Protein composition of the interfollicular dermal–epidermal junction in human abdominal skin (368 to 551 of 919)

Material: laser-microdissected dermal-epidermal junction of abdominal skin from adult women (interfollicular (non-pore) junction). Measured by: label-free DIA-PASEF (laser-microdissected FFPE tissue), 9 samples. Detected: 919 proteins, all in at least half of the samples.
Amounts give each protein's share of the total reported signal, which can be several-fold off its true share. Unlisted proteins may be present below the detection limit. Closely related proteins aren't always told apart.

• BASP1 – Brain acid soluble protein 1; 290 ppm
• RTCB – RNA-splicing ligase RtcB homolog; 290 ppm, found in 8 of 9
• MYO18A – Unconventional myosin-XVIIIa; 290 ppm
• CTSZ – Cathepsin Z; 290 ppm
• RPL24 – Large ribosomal subunit protein eL24; 290 ppm
• APMAP – Adipocyte plasma membrane-associated protein; 290 ppm, found in 8 of 9
• GPX1 – Glutathione peroxidase 1; 290 ppm, found in 8 of 9
• NPM1 – Nucleophosmin; 290 ppm, found in 8 of 9
• EHD2 – EH domain-containing protein 2; 290 ppm
• RRBP1 – Ribosome-binding protein 1; 280 ppm
• PSMB4 – Proteasome subunit beta type-4; 280 ppm
• DDX39B/DDX39A – Spliceosome RNA helicase DDX39B; 280 ppm, found in 8 of 9
• DDX3X/DDX3Y – ATP-dependent RNA helicase DDX3X; 280 ppm
• PEBP1 – Phosphatidylethanolamine-binding protein 1; 280 ppm
• MMP1 – Interstitial collagenase; 280 ppm, found in 7 of 9
• APRT – Adenine phosphoribosyltransferase; 280 ppm
• MOGS – Mannosyl-oligosaccharide glucosidase; 280 ppm
• RPN2 – Dolichyl-diphosphooligosaccharide--protein glycosyltransferase subunit 2; 280 ppm
• TAP2 – Antigen peptide transporter 2; 280 ppm, found in 8 of 9
• PDCD10 – Programmed cell death protein 10; 280 ppm
• PSMA3 – Proteasome subunit alpha type-3; 280 ppm
• ALOX12B – Arachidonate 12-lipoxygenase, 12R-type; 280 ppm, found in 8 of 9
• PGAM5 – Serine/threonine-protein phosphatase PGAM5, mitochondrial; 280 ppm
• DNPEP – Aspartyl aminopeptidase; 280 ppm
• PSAT1 – Phosphoserine aminotransferase; 280 ppm
• SERBP1 – SERPINE1 mRNA-binding protein 1; 270 ppm
• RPS7 – Small ribosomal subunit protein eS7; 270 ppm, found in 8 of 9
• S100A7 – Protein S100-A7; 270 ppm, found in 7 of 9
• IGKC – Immunoglobulin kappa constant; 270 ppm
• DDOST – Dolichyl-diphosphooligosaccharide--protein glycosyltransferase 48 kDa subunit; 270 ppm
• PLOD3 – Multifunctional procollagen lysine hydroxylase and glycosyltransferase LH3; 270 ppm
• RPLP0/RPLP0P6 – Large ribosomal subunit protein uL10; 270 ppm, found in 8 of 9
• CLU – Clusterin; 270 ppm
• TOM1 – Target of Myb1 membrane trafficking protein; 270 ppm
• PSMB7 – Proteasome subunit beta type-7; 270 ppm, found in 6 of 9
• NID2 – Nidogen-2; 270 ppm, found in 7 of 9
• AARS1 – Alanine--tRNA ligase, cytoplasmic; 270 ppm, found in 8 of 9
• NIBAN2 – Protein Niban 2; 270 ppm
• PGRMC1 – Membrane-associated progesterone receptor component 1; 260 ppm, found in 8 of 9
• GSTO1 – Glutathione S-transferase omega-1; 260 ppm
• NAPRT – Nicotinate phosphoribosyltransferase; 260 ppm
• PLIN3 – Perilipin-3; 260 ppm
• SFXN3 – Sideroflexin-3; 260 ppm
• PTK7 – Inactive tyrosine-protein kinase 7; 260 ppm, found in 8 of 9
• RPN1 – Dolichyl-diphosphooligosaccharide--protein glycosyltransferase subunit 1; 260 ppm
• H3C1/H3-3A/H3-4/… – Histone H3.1; 260 ppm, found in 6 of 9
• VAT1 – Synaptic vesicle membrane protein VAT-1 homolog; 260 ppm
• PRKDC – DNA-dependent protein kinase catalytic subunit; 260 ppm, found in 8 of 9
• NPEPPS – Puromycin-sensitive aminopeptidase; 260 ppm, found in 8 of 9
• GARS1 – Glycine--tRNA ligase; 260 ppm
• QARS1 – Glutamine--tRNA ligase; 250 ppm
• HEBP2 – Heme-binding protein 2; 250 ppm, found in 8 of 9
• EPRS1 – Bifunctional glutamate/proline--tRNA ligase; 250 ppm
• HSPA9 – Stress-70 protein, mitochondrial; 250 ppm
• STOML2 – Stomatin-like protein 2, mitochondrial; 250 ppm, found in 8 of 9
• APEH – Acylamino-acid-releasing enzyme; 250 ppm, found in 8 of 9
• DCXR – L-xylulose reductase; 250 ppm
• RPL17 – Large ribosomal subunit protein uL22; 250 ppm
• HSP90B1 – Endoplasmin; 250 ppm
• CAPG – Macrophage-capping protein; 250 ppm, found in 8 of 9
• PITHD1 – PITH domain-containing protein 1; 250 ppm
• PTGIS – Prostacyclin synthase; 240 ppm, found in 7 of 9
• SCRIB – Protein scribble homolog; 240 ppm, found in 8 of 9
• MTDH – Protein LYRIC; 240 ppm
• YBX1 – Y-box-binding protein 1; 240 ppm
• AK3 – GTP:AMP phosphotransferase AK3, mitochondrial; 240 ppm
• FBL – rRNA 2'-O-methyltransferase fibrillarin; 240 ppm, found in 8 of 9
• PRKCSH – Glucosidase 2 subunit beta; 240 ppm
• ALDH9A1 – 4-trimethylaminobutyraldehyde dehydrogenase; 240 ppm
• TBCA – Tubulin-specific chaperone A; 240 ppm
• BSG – Basigin; 240 ppm
• FUBP1 – Far upstream element-binding protein 1; 240 ppm, found in 8 of 9
• PTBP1 – Polypyrimidine tract-binding protein 1; 240 ppm, found in 8 of 9
• ALDH7A1 – Alpha-aminoadipic semialdehyde dehydrogenase; 240 ppm, found in 8 of 9
• FARSA – Phenylalanine--tRNA ligase alpha subunit; 230 ppm
• MYL6 – Myosin light polypeptide 6; 230 ppm
• DDX17 – Probable ATP-dependent RNA helicase DDX17; 230 ppm
• PSMA6 – Proteasome subunit alpha type-6; 230 ppm
• DDB1 – DNA damage-binding protein 1; 230 ppm
• VCL – Vinculin; 230 ppm
• RPL35 – Large ribosomal subunit protein uL29; 230 ppm, found in 8 of 9
• HSD17B10 – 3-hydroxyacyl-CoA dehydrogenase type-2; 230 ppm, found in 7 of 9
• ATP5F1D – ATP synthase F(1) complex subunit delta, mitochondrial; 230 ppm, found in 8 of 9
• EVPL – Envoplakin; 230 ppm, found in 8 of 9
• TARS1 – Threonine--tRNA ligase 1, cytoplasmic; 230 ppm
• IGHG1 – Immunoglobulin heavy constant gamma 1; 230 ppm
• USO1 – General vesicular transport factor p115; 230 ppm, found in 8 of 9
• ALDOC – Fructose-bisphosphate aldolase C; 230 ppm
• H1-0 – Histone H1.0; 230 ppm
• PSMA7 – Proteasome subunit alpha type-7; 230 ppm
• HDGF – Hepatoma-derived growth factor; 230 ppm, found in 8 of 9
• SUN2 – SUN domain-containing protein 2; 220 ppm, found in 7 of 9
• ECM1 – Extracellular matrix protein 1; 220 ppm
• DNAJB1 – DnaJ homolog subfamily B member 1; 220 ppm
• PCMT1 – Protein-L-isoaspartate(D-aspartate) O-methyltransferase; 220 ppm
• RUVBL2 – RuvB-like 2; 220 ppm
• ATP6V1E1 – V-type proton ATPase subunit E 1; 220 ppm, found in 8 of 9
• SF3B3 – Splicing factor 3B subunit 3; 220 ppm, found in 8 of 9
• ST13 – Hsc70-interacting protein; 220 ppm, found in 8 of 9
• HBA1 – Hemoglobin subunit alpha; 220 ppm, found in 6 of 9
• RPLP2 – Large ribosomal subunit protein P2; 220 ppm
• SELENBP1 – Methanethiol oxidase; 220 ppm
• FASN – Fatty acid synthase; 220 ppm
• PML – Protein PML; 220 ppm, found in 8 of 9
• CAP1 – Adenylyl cyclase-associated protein 1; 210 ppm
• LMNB1 – Lamin-B1; 210 ppm
• PRDX5 – Peroxiredoxin-5, mitochondrial; 210 ppm
• NOP56 – Nucleolar protein 56; 210 ppm, found in 8 of 9
• RARS1 – Arginine--tRNA ligase, cytoplasmic; 210 ppm, found in 8 of 9
• NCLN – BOS complex subunit NCLN; 210 ppm, found in 8 of 9
• HARS1 – Histidine--tRNA ligase, cytoplasmic; 210 ppm
• TPM4 – Tropomyosin alpha-4 chain; 210 ppm, found in 8 of 9
• HUWE1 – E3 ubiquitin-protein ligase HUWE1; 210 ppm
• LEMD2 – LEM domain-containing protein 2; 210 ppm, found in 8 of 9
• TALDO1 – Transaldolase; 210 ppm
• MACF1 – Microtubule-actin cross-linking factor 1, isoforms 1/2/3/4/5; 210 ppm
• XRCC5 – X-ray repair cross-complementing protein 5; 210 ppm, found in 8 of 9
• TSG101 – Tumor susceptibility gene 101 protein; 200 ppm, found in 8 of 9
• IGSF8 – Immunoglobulin superfamily member 8; 200 ppm
• ALDH2 – Aldehyde dehydrogenase, mitochondrial; 200 ppm
• RPL18A – Large ribosomal subunit protein eL20; 200 ppm, found in 5 of 9
• GOT1 – Aspartate aminotransferase, cytoplasmic; 200 ppm
• RPL21 – Large ribosomal subunit protein eL21; 200 ppm
• PYGL – Glycogen phosphorylase, liver form; 200 ppm, found in 8 of 9
• ACTR2 – Actin-related protein 2; 190 ppm
• RPS24 – Small ribosomal subunit protein eS24; 190 ppm, found in 8 of 9
• MTHFD1 – C-1-tetrahydrofolate synthase, cytoplasmic; 190 ppm
• LANCL1 – Glutathione S-transferase LANCL1; 190 ppm, found in 8 of 9
• HSPA4 – Heat shock 70 kDa protein 4; 190 ppm, found in 8 of 9
• COPG2 – Coatomer subunit gamma-2; 190 ppm, found in 6 of 9
• DSC2 – Desmocollin-2; 190 ppm, found in 8 of 9
• PSMA4 – Proteasome subunit alpha type-4; 190 ppm, found in 8 of 9
• BLMH – Bleomycin hydrolase; 190 ppm, found in 8 of 9
• SPTBN2 – Spectrin beta chain, non-erythrocytic 2; 190 ppm, found in 8 of 9
• KCTD12 – BTB/POZ domain-containing protein KCTD12; 190 ppm
• HNRNPC – Heterogeneous nuclear ribonucleoproteins C1/C2; 190 ppm, found in 7 of 9
• EEF1B2 – Elongation factor 1-beta; 190 ppm, found in 8 of 9
• RAB11A/RAB11B – Ras-related protein Rab-11A; 190 ppm
• VDAC1 – Non-selective voltage-gated ion channel VDAC1; 190 ppm, found in 8 of 9
• NIT2 – Omega-amidase NIT2; 190 ppm, found in 8 of 9
• CLTB – Clathrin light chain B; 190 ppm, found in 6 of 9
• RNPEP – Aminopeptidase B; 190 ppm, found in 8 of 9
• CRK – Adapter molecule crk; 190 ppm
• C3 – Complement C3; 180 ppm, found in 8 of 9
• LAD1 – Ladinin-1; 180 ppm
• PNP – Purine nucleoside phosphorylase; 180 ppm, found in 8 of 9
• VPS26A – Vacuolar protein sorting-associated protein 26A; 180 ppm, found in 8 of 9
• OLA1 – Obg-like ATPase 1; 180 ppm, found in 8 of 9
• RAB14 – Ras-related protein Rab-14; 180 ppm, found in 8 of 9
• COPS7A – COP9 signalosome complex subunit 7a; 180 ppm
• S100A16 – Protein S100-A16; 180 ppm, found in 6 of 9
• CALR – Calreticulin; 180 ppm
• RAB1A/RAB1B – Ras-related protein Rab-1A; 180 ppm, found in 8 of 9
• IDH1 – Isocitrate dehydrogenase [NADP] cytoplasmic; 180 ppm, found in 8 of 9
• DHRS7 – Dehydrogenase/reductase SDR family member 7; 180 ppm, found in 8 of 9
• ALOX15B – Polyunsaturated fatty acid lipoxygenase ALOX15B; 180 ppm
• HNRNPH3 – Heterogeneous nuclear ribonucleoprotein H3; 180 ppm, found in 8 of 9
• NOP58 – Nucleolar protein 58; 180 ppm, found in 8 of 9
• MATR3 – Matrin-3; 180 ppm
• MAGT1 – Dolichyl-diphosphooligosaccharide--protein glycosyltransferase subunit MAGT1; 180 ppm, found in 8 of 9
• CAND1 – Cullin-associated NEDD8-dissociated protein 1; 180 ppm
• PSMD13 – 26S proteasome non-ATPase regulatory subunit 13; 180 ppm, found in 8 of 9
• SRRM2 – Serine/arginine repetitive matrix protein 2; 170 ppm
• IVL – Involucrin; 170 ppm
• CST6 – Cystatin-M; 170 ppm, found in 6 of 9
• EML4 – Echinoderm microtubule-associated protein-like 4; 170 ppm
• SLC1A4 – Neutral amino acid transporter A; 170 ppm, found in 7 of 9
• GAA – Lysosomal alpha-glucosidase; 170 ppm
• SYNGR2 – Synaptogyrin-2; 170 ppm, found in 8 of 9
• FLOT2 – Flotillin-2; 170 ppm, found in 7 of 9
• KRT23 – Keratin, type I cytoskeletal 23; 170 ppm, found in 6 of 9
• APOD – Apolipoprotein D; 170 ppm, found in 8 of 9
• LAMP2 – Lysosome-associated membrane glycoprotein 2; 170 ppm, found in 7 of 9
• PEF1 – Peflin; 170 ppm, found in 8 of 9
• NAGK – N-acetyl-D-glucosamine kinase; 170 ppm, found in 8 of 9
• CA2 – Carbonic anhydrase 2; 170 ppm, found in 7 of 9
• PLXNB2 – Plexin-B2; 160 ppm, found in 7 of 9
• PPL – Periplakin; 160 ppm
• ATP1A1 – Sodium/potassium-transporting ATPase subunit alpha-1; 160 ppm, found in 8 of 9
• HSPE1 – 10 kDa heat shock protein, mitochondrial; 160 ppm, found in 8 of 9
• AGRN – Agrin; 160 ppm
• ATIC – Bifunctional purine biosynthesis protein ATIC; 160 ppm
• KDSR – 3-ketodihydrosphingosine reductase; 160 ppm
• UQCRFS1/UQCRFS1P1 – Cytochrome b-c1 complex subunit Rieske, mitochondrial; 160 ppm, found in 7 of 9